# TOM1 Target of myb1 membrane trafficking protein in Sus scrofa

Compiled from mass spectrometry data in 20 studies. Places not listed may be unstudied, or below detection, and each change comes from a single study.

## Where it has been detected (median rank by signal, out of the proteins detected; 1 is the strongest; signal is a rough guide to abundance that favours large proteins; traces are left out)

  pituitary gland; #780 of 6400 (1 study)
  cerebral cortex; #780 of 4600 (1 study)
  endometrium; #1300 of 5100 (1 study)
  lung; #1200 of 4600 (1 study)
  caudate nucleus; #1300 of 5100 (1 study)
  heart left ventricle; #1100 of 2400 (2 studies, 850 to 1300)
  pancreas; #1900 of 6500 (2 studies, 1200 to 2600)
  anterior pituitary cells; #1900 of 6400 (1 study)
  longissimus dorsi muscle; #1800 of 5100 (1 study)
  pancreatic ductal organoids; #2500 of 8300 (1 study)
  airway leukocytes; #1400 of 2400 (1 study)
  lung lower lobe; #1600 of 3200 (1 study)
  lung upper lobe; #1500 of 2900 (1 study)
  breast; #1300 of 2200 (1 study)
  lung; #2300 of 6100 (1 study)
  skeletal muscle; #1800 of 3000 (1 study)
  heart; #1600 of 2400 (1 study)
  liver; #2700 of 5600 (1 study)

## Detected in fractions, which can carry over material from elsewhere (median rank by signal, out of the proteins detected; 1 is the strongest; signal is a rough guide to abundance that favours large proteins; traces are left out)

  seminal plasma, extracellular vesicles; #320 of 1400 (2 studies, 290 to 350)